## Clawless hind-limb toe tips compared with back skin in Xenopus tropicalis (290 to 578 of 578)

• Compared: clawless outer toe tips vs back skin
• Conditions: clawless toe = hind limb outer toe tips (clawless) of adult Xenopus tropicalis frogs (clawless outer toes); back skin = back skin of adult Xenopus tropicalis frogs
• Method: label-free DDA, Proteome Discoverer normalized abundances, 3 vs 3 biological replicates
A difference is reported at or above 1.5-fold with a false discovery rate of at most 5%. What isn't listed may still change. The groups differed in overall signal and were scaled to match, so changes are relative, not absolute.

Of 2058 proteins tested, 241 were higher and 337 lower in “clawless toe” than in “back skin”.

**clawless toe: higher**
• mmp2 – 72 kDa type IV collagenase [A0A6I8Q3S9] — 2.6x, 3/3 agree
• pak2 – non-specific serine/threonine protein kinase [A0A8J0QMG0] — 2.6x, 3/3 agree
• cct5 – T-complex protein 1 subunit epsilon [Q6P2Y0] — 2.6x, 3/3 agree
• psma4 – Proteasome subunit alpha type [Q66JK8] — 2.6x, 3/3 agree
• hdgf – Heparin binding growth factor [Q5BL71] — 2.5x, 3/3 agree
• coq9 – Ubiquinone biosynthesis protein COQ9, mitochondrial [Q5RJV0] — 2.5x, 3/3 agree
• pmm1 – Phosphomannomutase [A8E4X1] — 2.5x, 3/3 agree
• aldh16a1 – Aldehyde dehydrogenase 16 family member A1 [F6WD75] — 2.5x, 3/3 agree
• znf326 – DBIRD complex subunit ZNF326 isoform X1 [A0A8J0SIK0] — 2.5x, 3/3 agree
• XENTR_v90026260mg – Late embryogenesis abundant protein [A0A1B8XVD3] — 2.5x, 3/3 agree
• dars1 – Aspartate--tRNA ligase, cytoplasmic [A0A803KHA2] — 2.5x, 3/3 agree
• serbp1 – SERPINE1 mRNA binding protein 1 [F7AZG2] — 2.5x, 3/3 agree
• cbr1.2 – carbonyl reductase (NADPH) [A0A6I8S0I2] — 2.5x, 3/3 agree
• thop1 – Thimet oligopeptidase 1 [A0A6I8RZI0] — 2.5x, 3/3 agree
• hnrnpa2b1 – Heterogeneous nuclear ribonucleoprotein A2/B1 [F6TA19] — 2.5x, 3/3 agree
• aldh3a2 – Aldehyde dehydrogenase [A0A8J0S7P0] — 2.4x, 3/3 agree
• krt78.3 – Keratin 78, gene 4 [A0A6I8S576] — 2.4x, 3/3 agree
• khdrbs1 – KH domain-containing, RNA-binding, signal transduction-associated protein 1 isoform X2 [A0A8J0S7R2] — 2.4x, 3/3 agree
• ewsr1 – RNA-binding protein EWS isoform X1 [Q6DJQ4] — 2.4x, 3/3 agree
• adar – double-stranded RNA-specific adenosine deaminase isoform X3 [A0A8J1IQ55] — 2.4x, 3/3 agree
• mpz – Myelin protein P0 [A0A6I8QPD6] — 2.4x, 3/3 agree
• ppa2 – inorganic diphosphatase [F7E3Z3] — 2.4x, 3/3 agree
• psmb7 – Proteasome subunit beta [F7EHN5] — 2.4x, 3/3 agree
• me2 – Malic enzyme [Q5EC53] — 2.3x, 3/3 agree
• XENTR_v900304111mg – Nuclear mitotic apparatus protein 1 [A0A1B8XX17] — 2.3x, 3/3 agree
• nt5c1a – 5'-nucleotidase, cytosolic IA [Q6P646] — 2.3x, 3/3 agree
• psma5 – Proteasome subunit alpha type [A0A803KJS7] — 2.3x, 3/3 agree
• pcbd1 – 4a-hydroxytetrahydrobiopterin dehydratase [Q640A1] — 2.3x, 3/3 agree
• psmb5 – Proteasome subunit beta [A0A6I8R356] — 2.3x, 3/3 agree
• arpc1a – Actin-related protein 2/3 complex subunit [F7BJ13] — 2.3x, 3/3 agree
• ppp1r7 – Protein phosphatase 1 regulatory subunit 7 [Q6DIQ3] — 2.3x, 3/3 agree
• psmc6 – 26S protease regulatory subunit 10B [Q6P307] — 2.3x, 3/3 agree
• crkl – V-crk sarcoma virus CT10 oncogene homolog-like [Q6P8B4] — 2.3x, 3/3 agree
• sephs1 – selenide, water dikinase [A0A803KC01] — 2.3x, 3/3 agree
• txnrd3 – thioredoxin-disulfide reductase [A0A6I8RXR0] — 2.3x, 3/3 agree
• krt9.1 – Keratin 9, gene 1 [A0A6I8RI04] — 2.3x, 3/3 agree
• tubb4 – Elongation factor Tu [Q6P2W6] — 2.3x, 3/3 agree
• col4a6 – Collagen, type IV, alpha 6 [A0A6I8RXV9] — 2.3x, 3/3 agree
• lgalsl – Galectin-related protein [Q6NVI7] — 2.2x, 3/3 agree
• vcan – Versican [A0A6I8RTQ2] — 2.2x, 3/3 agree
• hsdl2 – Hydroxysteroid dehydrogenase-like protein 2 [Q66KC4] — 2.2x, 3/3 agree
• snu13 – NHP2-like protein 1 [Q6P8E9] — 2.2x, 3/3 agree
• XENTR_v90030200mg – Collagen alpha-1(XXVIII) chain [A0A1B8Y7C9] — 2.2x, 3/3 agree
• hbb1 – Hemoglobin subunit beta-1 [P07429] — 2.2x, 3/3 agree
• A0A803K2M3 – Cytochrome c domain-containing protein — 2.2x, 3/3 agree
• stip1 – Stress-induced-phosphoprotein 1 [A0A6I8S6G4] — 2.2x, 3/3 agree
• stoml2 – MGC69303 protein [Q6GLC6] — 2.2x, 3/3 agree
• hspa12a – Heat shock protein family A (Hsp70) member 12A [A0A6I8RCQ0] — 2.1x, 3/3 agree
• XB5909790 – Thioredoxin [F6ZMN7] — 2.1x, 3/3 agree
• hcfc1 – host cell factor 1 isoform X1 [A0A8J0SLM0] — 2.1x, 3/3 agree
• ilf3 – Interleukin enhancer-binding factor 3 [F7ES74] — 2.1x, 3/3 agree
• rab27a – small monomeric GTPase [A0A6I8PW45] — 2.1x, 3/3 agree
• memo1 – Protein MEMO1 [A0A6I8Q1X7] — 2.1x, 3/3 agree
• psma7 – Proteasome subunit alpha type [Q6P8E6] — 2.1x, 3/3 agree
• lrrc20 – Leucine rich repeat containing 20 [A0A803KL53] — 2.1x, 3/3 agree
• uchl3 – Ubiquitin carboxyl-terminal hydrolase [Q28GY5] — 2.1x, 3/3 agree
• psma2 – Proteasome subunit alpha type [Q28GV0] — 2.1x, 3/3 agree
• nqo1 – NAD(P)H dehydrogenase, quinone 1 [A0A6I8SF54] — 2.1x, 3/3 agree
• me1 – Malic enzyme [A0A6I8S9Q0] — 2x, 3/3 agree
• hspa2 – Heat shock protein family A (Hsp70) member 2 [A0A6I8QIN1] — 2x, 3/3 agree
• got2 – Aspartate aminotransferase, mitochondrial [Q28F67] — 2x, 3/3 agree
• g3bp1 – GTPase activating protein (SH3 domain) binding protein 1 [F6VEE7] — 2x, 3/3 agree
• acaa2 – 3-ketoacyl-CoA thiolase, mitochondrial isoform X1 [A0A6I8RGB7] — 2x, 3/3 agree
• ppia – Peptidyl-prolyl cis-trans isomerase [F6ZR16] — 2x, 3/3 agree
• btf3l4 – Transcription factor BTF3 homolog 4 [Q5M8V0] — 2x, 3/3 agree
• psmc4 – 26S proteasome regulatory subunit 6B [Q66JJ6] — 2x, 3/3 agree
• LOC100135405 – Catechol O-methyltransferase [A9UMU1] — 2x, 3/3 agree
• ube2l3 – Ubiquitin conjugating enzyme E2 L3 [A0A6I8S9G6] — 1.9x, 3/3 agree
• lmna – Lamin A/C [Q28BY8] — 1.9x, 3/3 agree
• LOC734098 – LOC734098 protein [B1WB34] — 1.9x, 3/3 agree
• idh1 – Isocitrate dehydrogenase [F6WI63] — 1.9x, 3/3 agree
• LOC101732876 – Histone H1B-like [A0A803KD42] — 1.9x, 3/3 agree
• immt – MICOS complex subunit MIC60 [F6X1D9] — 1.9x, 3/3 agree
• h2ax – Histone H2A [A0A803J276] — 1.9x, 3/3 agree
• hspa8 – Heat shock protein family A (Hsp70) member 8 [A0A6I8RH81] — 1.9x, 3/3 agree
• ndufs1 – NADH-ubiquinone oxidoreductase 75 kDa subunit, mitochondrial [A0A803K4M4] — 1.8x, 3/3 agree
• lmnb2 – Lamin-B2 [A0A6I8S2R6] — 1.8x, 3/3 agree
• ptmap12 – Novel protein similar to prothymosin, alpha [Q28G57] — 1.8x, 3/3 agree
• acadm – Medium-chain specific acyl-CoA dehydrogenase, mitochondrial [A0A8J0QQZ7] — 1.8x, 3/3 agree
• akr1b1 – Aldo-keto reductase family 1, member B1 (aldose reductase) [F7EMI3] — 1.8x, 3/3 agree
• krt34 – Keratin 34 [A0A6I8R4B3] — 1.8x, 3/3 agree
• dld – Dihydrolipoyl dehydrogenase [A0A6I8RYB7] — 1.8x, 3/3 agree
• arpc2 – Arp2/3 complex 34 kDa subunit [Q6GL82] — 1.8x, 3/3 agree
• pgpep1l – ATP synthase subunit O, mitochondrial [F6R862] — 1.7x, 3/3 agree
• hnrnph1 – Heterogeneous nuclear ribonucleoprotein H1 [A0A7D9NL39] — 1.7x, 3/3 agree

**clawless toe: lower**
• LOC101732696 – xenoxin-1 isoform X1 [A0A8J1IVG4] — 5.4x, 3/3 agree
• gpd1 – Glycerol-3-phosphate dehydrogenase [Q6DFQ1] — 5.3x, 3/3 agree
• nans – N-acetylneuraminate synthase [F7BVV6] — 5.2x, 3/3 agree
• lum – Lumican [Q640B1] — 5.2x, 3/3 agree
• cd59 – CD59 glycoprotein [A0A8J0R304] — 5.1x, 3/3 agree
• col2a1 – collagen alpha-1(II) chain isoform X1 [A0A8J0SEY3] — 5x, 3/3 agree
• aebp1 – AE binding protein 1 [F7A647] — 4.9x, 3/3 agree
• olfml3 – Olfactomedin-like protein 3 [A0A6I8R100] — 4.9x, 3/3 agree
• oxsr1 – non-specific serine/threonine protein kinase [A0A6I8R4D5] — 4.9x, 3/3 agree
• LOC100495238 – Uncharacterized protein LOC100495238 [A0A8J0QW31] — 4.9x, 3/3 agree
• cpt1al – carnitine O-palmitoyltransferase [A0A6I8R9P5] — 4.8x, 2/2 agree
• edc4 – Enhancer of mRNA-decapping protein 4 [A0A6I8QQP3] — 4.8x, 3/3 agree
• rrbp1 – ribosome-binding protein 1 isoform X2 [A0A8J1JLK1] — 4.8x, 3/3 agree
• nrdc – Nardilysin convertase [F7AJT5] — 4.8x, 3/3 agree
• dnajc12 – DnaJ heat shock protein family (Hsp40) member C12 [A0A6I8RNZ7] — 4.8x, 2/2 agree
• glud1 – Glutamate dehydrogenase [Q5XGI4] — 4.7x, 3/3 agree
• pgm3 – Phosphoacetylglucosamine mutase [F7E0J9] — 4.5x, 3/3 agree
• tmed7 – Transmembrane p24 trafficking protein 7 [A0A6I8R405] — 4.5x, 3/3 agree
• inpp5a.1 – inositol-polyphosphate 5-phosphatase [A0A8J1JSR3] — 4.5x, 2/2 agree
• tymp – Thymidine phosphorylase [B1H2Y9] — 4.5x, 3/3 agree
• plxnb2 – Plexin B2 [A0A6I8S940] — 4.4x, 3/3 agree
• psmd1 – 26S proteasome non-ATPase regulatory subunit 1 [F6WGT0] — 4.4x, 3/3 agree
• cspg4 – Chondroitin Sulfate proteoglycan 4 [A0A6I8PV84] — 4.4x, 3/3 agree
• eml4 – Echinoderm microtubule-associated protein-like 4 [A0A6I8PZT1] — 4.4x, 3/3 agree
• marcks – Myristoylated alanine-rich protein kinase C substrate [Q28ES5] — 4.3x, 3/3 agree
• mpdu1 – Mannose-P-dolichol utilization defect 1 protein homolog [Q28FR0] — 4.3x, 3/3 agree
• adra1d – Procollagen C-endopeptidase enhancer [Q5CZL0] — 4.3x, 3/3 agree
• lama5 – laminin subunit alpha-5 isoform X1 [A0A8J0S9J6] — 4.3x, 3/3 agree
• rcn1 – Reticulocalbin 1 [A0A803KK37] — 4.2x, 3/3 agree
• myh9 – myosin-9 isoform X1 [A0A8J0T2Z8] — 4.2x, 3/3 agree
• LOC101730581 – calpain-8 [A0A8J1JK33] — 4.2x, 3/3 agree
• fkbp7-prov – peptidylprolyl isomerase [Q5M8U9] — 4.2x, 3/3 agree
• ckap4 – Cytoskeleton-associated protein 4 [Q0V9B7] — 4.2x, 3/3 agree
• ufl1 – E3 UFM1-protein ligase 1 [A0A6I8RCL4] — 4.2x, 3/3 agree
• stat5b – Signal transducer and activator of transcription [A0A5G3IJA4] — 4.2x, 3/3 agree
• LOC116411092 – enolase-phosphatase E1-like [A0A8J1JLV2] — 4.2x, 2/2 agree
• trpv2 – Transient receptor potential cation channel, subfamily V, member 2 [F6UY90] — 4.1x, 3/3 agree
• col6a3 – Collagen type VI alpha 3 chain [A0A6I8PPX8] — 4.1x, 3/3 agree
• fn1 – Fibronectin [A0A6I8SIQ2] — 4.1x, 3/3 agree
• mrc2 – Mannose receptor C type 2 [A0A6I8RJC3] — 4.1x, 3/3 agree
• ipo5 – importin-5 isoform X1 [A0A8J0SG22] — 4x, 3/3 agree
• ctsh – Cathepsin H [A0A803J679] — 4x, 3/3 agree
• rdx – Radixin [A0A6I8QG91] — 4x, 3/3 agree
• gna13 – Guanine nucleotide binding protein (G protein), alpha 13 [B1H2U7] — 4x, 3/3 agree
• atp6v1f – V-type proton ATPase subunit F [Q6DIZ5] — 4x, 3/3 agree
• dcn – Decorin [A4IIC2] — 3.9x, 3/3 agree
• serpinh1 – Serpin H1 [A0A8J0QQ98] — 3.9x, 3/3 agree
• krt7 – Keratin 7 [F7D9C1] — 3.9x, 3/3 agree
• gnmt – Glycine N-methyltransferase [A0A803JA20] — 3.9x, 3/3 agree
• vps41 – Mimecan [F6QZJ8] — 3.9x, 3/3 agree
• basp1 – Brain abundant, membrane attached signal protein 1 [Q5XGB4] — 3.8x, 3/3 agree
• uba5 – Ubiquitin-like modifier-activating enzyme 5 [Q6GLG7] — 3.8x, 3/3 agree
• dlg1 – Disks large homolog 1 [F7A6Y5] — 3.8x, 3/3 agree
• sccpdh – Saccharopine dehydrogenase (putative) [A0A6I8QG67] — 3.8x, 3/3 agree
• ddb1 – DNA damage-binding protein 1 [A0A6I8RMP9] — 3.8x, 3/3 agree
• arl1 – ADP ribosylation factor-like GTPase 1 [A0A803JUM5] — 3.8x, 3/3 agree
• ag1 – Anterior gradient protein 1 [Q6NVS9] — 3.7x, 3/3 agree
• LOC100125139 – LOC100125139 protein [A4QNC8] — 3.7x, 3/3 agree
• sypl1 – Synaptophysin-like 1 [Q6P622] — 3.7x, 3/3 agree
• pdlim7 – PDZ and LIM domain 7 [A0A803K3N8] — 3.6x, 3/3 agree
• decr1 – 2,4-dienoyl-CoA reductase 1 [A0A6I8PRE7] — 3.6x, 3/3 agree
• ctsk – Cathepsin K [Q0IIR8] — 3.6x, 3/3 agree
• gldc – Glycine cleavage system P protein [A0A8J0QJH4] — 3.6x, 3/3 agree
• nucb2 – Nucleobindin 2 [Q5EB33] — 3.6x, 3/3 agree
• mat1a – S-adenosylmethionine synthase [A9JTV0] — 3.6x, 3/3 agree
• LOC100496020 – Scinderin [A0A803JVU7] — 3.6x, 3/3 agree
• etf1 – Eukaryotic peptide chain release factor subunit 1 [P62498] — 3.6x, 3/3 agree
• col6a2 – Collagen, type VI, alpha 2 [A0A803JAM8] — 3.5x, 3/3 agree
• hnrnpd – AUF1 [A0A803KL05] — 3.5x, 3/3 agree
• hmgb3 – High mobility group box 3 [A0A803K4Z4] — 3.5x, 3/3 agree
• ddost – Dolichyl-diphosphooligosaccharide--protein glycosyltransferase 48 kDa subunit [B1H3C9] — 3.4x, 3/3 agree
• pnp – Purine nucleoside phosphorylase [Q6DIT1] — 3.4x, 3/3 agree
• lox – Lysyl oxidase homolog [F7BWG1] — 3.3x, 3/3 agree
• txn – Thioredoxin [A0A6I8RCP1] — 3.3x, 3/3 agree
• p3h1 – procollagen-proline 3-dioxygenase [A1A5F1] — 3.3x, 3/3 agree
• ltbp4 – Latent-transforming growth factor beta-binding protein 4 [A0A6I8PY10] — 3.2x, 3/3 agree
• LOC100497639 – Nicotinamide N-methyltransferase [A0A803JN68] — 3.2x, 3/3 agree
• mtdh – Metadherin [A0A6I8SCE6] — 3.2x, 3/3 agree
• atp5mf – ATP synthase subunit f, mitochondrial [A0A8J0SYQ8] — 3.2x, 3/3 agree
• uqcrc1 – cytochrome b-c1 complex subunit 1, mitochondrial isoform X1 [A0A8J1JDJ3] — 3.2x, 3/3 agree
• cd63 – Tetraspanin [A0A6I8SL81] — 3.2x, 3/3 agree
• zmpste24 – CAAX prenyl protease [Q28J55] — 3.1x, 3/3 agree
• prrc1 – Protein PRRC1 [Q6P870] — 3.1x, 3/3 agree
• atp6v1c2 – V-type proton ATPase subunit C [F6YL50] — 3.1x, 3/3 agree
• tmtc1 – Annexin [Q640T3] — 3x, 3/3 agree
• msn – Moesin [A0A6I8QMU2] — 3x, 3/3 agree
• atp6v0a1 – V-type proton ATPase subunit a [A0A6I8QLS2] — 3x, 3/3 agree
• acadvl – Acyl-CoA dehydrogenase very long chain [A0A803JR71] — 3x, 3/3 agree
• sf3b1 – Splicing factor 3B subunit 1 [A0A6I8QK95] — 3x, 3/3 agree
• nmral1 – NmrA-like family domain containing 1 [A0A8J0PIR0] — 3x, 3/3 agree
• cndp2 – CNDP dipeptidase 2 (Metallopeptidase M20 family) [Q6P358] — 2.9x, 3/3 agree
• prdx4 – Peroxiredoxin 4 [Q6DFP2] — 2.9x, 3/3 agree
• f13a1 – Coagulation factor XIII, A1 polypeptide [A0A6I8QSC0] — 2.9x, 3/3 agree
• lnpep – Aminopeptidase [A0A6I8T1J3] — 2.9x, 3/3 agree
• rpn2 – Dolichyl-diphosphooligosaccharide--protein glycosyltransferase subunit 2 [A0A6I8RW67] — 2.9x, 3/3 agree
• LOC100497003 – Nicotinamide N-methyltransferase [A0A6I8RWS1] — 2.9x, 3/3 agree
• rida – 2-iminobutanoate/2-iminopropanoate deaminase [Q28GJ3] — 2.9x, 3/3 agree
• pycr1 – Pyrroline-5-carboxylate reductase [A0A6I8Q7R4] — 2.9x, 3/3 agree
• ddt – D-dopachrome decarboxylase [Q28J83] — 2.9x, 3/3 agree
• rpl24 – 60S ribosomal protein L24 [B0BMF6] — 2.9x, 3/3 agree
• actn1 – alpha-actinin-1 isoform X1 [A0A8J0STJ6] — 2.8x, 3/3 agree
• golga2 – Golgin A2 [A0A6I8S016] — 2.8x, 3/3 agree
• copa – Coatomer subunit alpha [B2GUD5] — 2.8x, 3/3 agree
• fah – Fumarylacetoacetase [A0A6I8QWA6] — 2.8x, 3/3 agree
• qdpr – Quinoid dihydropteridine reductase [Q5HZU9] — 2.8x, 3/3 agree
• col12a1 – Collagen, type XII, alpha 1 [A0A6I8SQF8] — 2.8x, 3/3 agree
• gsr – Glutathione reductase [A0A6I8RRT3] — 2.8x, 3/3 agree
• sod2 – Superoxide dismutase [A0A6I8QVL5] — 2.8x, 3/3 agree
• col5a1 – Collagen, type V, alpha 1 [F7C074] — 2.8x, 3/3 agree
• LOC101730404 – alpha-2-macroglobulin-like protein 1 [A0A8J1JUP5] — 2.8x, 3/3 agree
• rangrf – RAN guanine nucleotide release factor [A0A6I8QRI9] — 2.7x, 3/3 agree
• rprd1b – regulation of nuclear pre-mRNA domain-containing protein 1B isoform X1 [A0A8J0SPT4] — 2.7x, 3/3 agree
• trappc3 – Trafficking protein particle complex subunit [Q5BKN1] — 2.7x, 3/3 agree
• impdh1 – Inosine-5'-monophosphate dehydrogenase [F6RIF5] — 2.7x, 3/3 agree
• gnpda2 – Glucosamine-6-phosphate isomerase [A0A803JCD0] — 2.6x, 3/3 agree
• hsd17b6 – Hydroxysteroid (17-beta) dehydrogenase 6 precursor [Q5M8I0] — 2.6x, 3/3 agree
• srpx – Sushi repeat containing protein X-linked [F7B286] — 2.6x, 3/3 agree
• gnai2 – Guanine nucleotide-binding protein (G protein), alpha-inhibiting activity polypeptide 2 [Q6P3M7] — 2.6x, 3/3 agree
• rab2b – Rab2b, member Ras oncogene family [Q6GL73] — 2.6x, 3/3 agree
• oat.2 – ornithine aminotransferase [A0A6I8RM67] — 2.6x, 3/3 agree
• LOC549411 – aminoacyl-tRNA hydrolase [A4IGX7] — 2.6x, 3/3 agree
• bcap31 – Endoplasmic reticulum transmembrane protein [F7C2T3] — 2.6x, 3/3 agree
• tmed10 – Transmembrane emp24-like-trafficking protein 10 (yeast) [A0A803KK13] — 2.6x, 3/3 agree
• stat1 – Signal transducer and activator of transcription [F6Q0M0] — 2.6x, 3/3 agree
• clic1 – Chloride intracellular channel protein [A0A803KL94] — 2.6x, 3/3 agree
• gsto2 – Glutathione S-transferase omega [Q28I27] — 2.6x, 3/3 agree
• lrpprc – Leucine-rich PPR motif-containing protein, mitochondrial [Q28C74] — 2.5x, 3/3 agree
• macroh2a1 – Core histone macro-H2A [Q5FWR2] — 2.5x, 3/3 agree
• prkar1a – Protein kinase cAMP-dependent type I regulatory subunit alpha [Q5BL84] — 2.5x, 3/3 agree
• atp6v1al – H(+)-transporting two-sector ATPase [A0A6I8R096] — 2.5x, 3/3 agree
• myadm – Myeloid-associated differentiation marker homolog [A0A5S6LJF9] — 2.5x, 3/3 agree
• snx1 – Sorting nexin-1 [Q07G13] — 2.5x, 3/3 agree
• spr – Sepiapterin reductase [B0BML7] — 2.5x, 3/3 agree
• hk1 – hexokinase [A0A6I8SCZ6] — 2.5x, 3/3 agree
• LOC100492966 – A.superbus venom factor 1 [A0A8J0QWG7] — 2.5x, 3/3 agree
• rheb – GTP-binding protein Rheb [B7ZST5] — 2.5x, 3/3 agree
• iars1 – isoleucine--tRNA ligase [F6RT79] — 2.5x, 3/3 agree
• rcn3 – Reticulocalbin 3 [A0A6I8PRB6] — 2.5x, 3/3 agree
• slc25a5 – ADP/ATP translocase [Q6PBF5] — 2.5x, 3/3 agree
• hpgds – Hematopoietic Prostaglandin D synthase [Q6DES8] — 2.5x, 3/3 agree
• synm – Synemin [A0A6I8SEV3] — 2.5x, 3/3 agree
• slc3a2 – 4F2 cell-surface antigen heavy chain [F6YKM8] — 2.4x, 3/3 agree
• sugt1 – SGT1, suppressor of G2 allele of SKP1 [Q5BL62] — 2.4x, 3/3 agree
• aldh18a1 – Delta-1-pyrroline-5-carboxylate synthase [A0A6I8S8K0] — 2.4x, 3/3 agree
• gyg1 – Glycogenin [Q6P328] — 2.4x, 3/3 agree
• cyfip1 – Cytoplasmic FMR1-interacting protein [A0A6I8RU01] — 2.4x, 3/3 agree
• serpinf1 – Serpin peptidase inhibitor, clade F (alpha-2 antiplasmin, pigment epithelium-derived factor), member 1 [A0A803JMI4] — 2.4x, 3/3 agree
• trim16 – Tripartite motif containing 16 [A0A803JSB8] — 2.4x, 3/3 agree
• slc25a1 – Solute carrier family 25 (Mitochondrial carrier citrate transporter), member 1 [Q6P1T7] — 2.4x, 3/3 agree
• bcat1 – Branched-chain-amino-acid aminotransferase [A0A803JSL7] — 2.4x, 3/3 agree
• fkbp10 – peptidylprolyl isomerase [A0A6I8SRH4] — 2.3x, 3/3 agree
• copg1 – Coatomer subunit gamma [Q6P4J2] — 2.3x, 3/3 agree
• map4 – Microtubule-associated protein [A0A8J1JSZ0] — 2.3x, 3/3 agree
• czib – CXXC motif containing zinc binding protein [A0A6I8RYP9] — 2.3x, 3/3 agree
• nnt – proton-translocating NAD(P)(+) transhydrogenase [B2GUE7] — 2.3x, 3/3 agree
• rap1b – Ras-related protein Rap-1b [Q640R7] — 2.3x, 3/3 agree
• ctsa – Carboxypeptidase [A0A6I8PU74] — 2.3x, 3/3 agree
• akr1a1 – Aldo-keto reductase family 1 member A1 [Q28FD1] — 2.3x, 3/3 agree
• adh5 – S-(hydroxymethyl)glutathione dehydrogenase [F7DZV1] — 2.2x, 3/3 agree
• TEgg069a24.1 – Ester hydrolase C11orf54 homolog [Q28GJ2] — 2.2x, 3/3 agree
• gsn – Gelsolin [Q28DN9] — 2.2x, 3/3 agree
• cpq – Carboxypeptidase Q [A0A6I8Q376] — 2.2x, 3/3 agree
• cenpe – Centromere protein E [A0A803JAX9] — 2.2x, 3/3 agree
• itga7 – integrin alpha-7 isoform X1 [A0A8J0S8G9] — 2.2x, 3/3 agree
• pgm5 – Phosphoglucomutase 5 [A0A6I8QC40] — 2.2x, 3/3 agree
• csnk1a1 – casein kinase I isoform X4 [A0A8J0SF65] — 2.2x, 3/3 agree
• denr – Density-regulated protein [F6UZH9] — 2.2x, 3/3 agree
• rnf112 – Ring finger protein 112 [A0A803J9Q9] — 2.2x, 3/3 agree
• actb – Actin, cytoplasmic 1 [Q6NVA9] — 2.2x, 3/3 agree
• LOC101734291 – von Willebrand factor A domain-containing protein 5A-like [A0A8J1K1U2] — 2.2x, 3/3 agree
• tuba1c – Tubulin alpha chain [Q6P8G7] — 2.2x, 3/3 agree
• uggt1 – UDP-glucose:glycoprotein glucosyltransferase 1 isoform X3 [A0A8J0QRZ4] — 2.1x, 3/3 agree
• ssr1 – Translocon-associated protein subunit alpha [Q28EA7] — 2.1x, 3/3 agree
• nptn – Neuroplastin [Q28HZ9] — 2.1x, 3/3 agree
• hspd1 – 60 kDa heat shock protein, mitochondrial [A0A803KIS9] — 2.1x, 3/3 agree
• rab2a – RAB2A, member RAS oncogene family [F7A3D5] — 2.1x, 3/3 agree
• A0A803J2G3 – Cystatin domain-containing protein — 2.1x, 3/3 agree
• rpn1 – Dolichyl-diphosphooligosaccharide--protein glycosyltransferase subunit 1 [Q6P1S9] — 2x, 3/3 agree
• hdlbp – High density lipoprotein binding protein (vigilin) [A0A7D9NM69] — 2x, 3/3 agree
• anxa6 – Annexin [A0A6I8RKF2] — 2x, 3/3 agree
• sdcbp – Syndecan binding protein (Syntenin) [Q6DFR3] — 2x, 3/3 agree
• krt9.2 – Keratin 9, gene 2 [A0A6I8SAS8] — 2x, 3/3 agree
• ptx – Pentraxin [A0A6I8PYA8] — 2x, 3/3 agree
• ruvbl2 – RuvB-like helicase [F6V8F8] — 2x, 3/3 agree
• eprs1 – bifunctional glutamate/proline--tRNA ligase isoform X2 [A0A8J1JM71] — 2x, 3/3 agree
• ahnak – neuroblast differentiation-associated protein AHNAK isoform X7 [A0A8J1JF71] — 2x, 3/3 agree
• cpe – Carboxypeptidase E [F7DEN5] — 2x, 3/3 agree
• A0A803J2L5 – Protein disulfide-isomerase A5 — 2x, 3/3 agree
• aldob – Fructose-bisphosphate aldolase [Q6P7Y9] — 1.9x, 3/3 agree
• lrp1 – LDL receptor-related protein 1 [A0A7D9NLE9] — 1.9x, 3/3 agree
• rps24 – 40S ribosomal protein S24 [A0A6I8PUV2] — 1.9x, 3/3 agree
• flna – filamin-A isoform X3 [A0A8J0T665] — 1.9x, 3/3 agree
• vat1 – Vesicle amine transport 1 [A0A6I8Q1T5] — 1.9x, 3/3 agree
• add3 – Adducin 3 [F6ZGA3] — 1.9x, 3/3 agree
• pdia6 – Protein disulfide-isomerase A6 [A0A6I8QNB8] — 1.9x, 3/3 agree
• flot2 – Flotillin [Q5XHK4] — 1.9x, 3/3 agree
• tgm3l.7 – Transglutaminase 3 like, gene 7 [F6YIE1] — 1.9x, 3/3 agree
• bpnt1 – 3'(2'), 5'-bisphosphate nucleotidase 1 [F6TC68] — 1.8x, 3/3 agree
• arcn1 – Coatomer subunit delta [A0A803JJ66] — 1.8x, 3/3 agree
• snd1 – Staphylococcal nuclease domain-containing protein [A0A6I8PWJ5] — 1.8x, 3/3 agree
• ctsd – Cathepsin D [A0A6I8QD21] — 1.8x, 3/3 agree
• rpl10a – Ribosomal protein [A0A6I8QWL3] — 1.8x, 3/3 agree
• hsp90b1 – Heat shock protein 90kDa beta (Grp94), member 1 [Q28BS3] — 1.7x, 3/3 agree
• LOC548403 – Catalase [Q5CZZ3] — 1.7x, 3/3 agree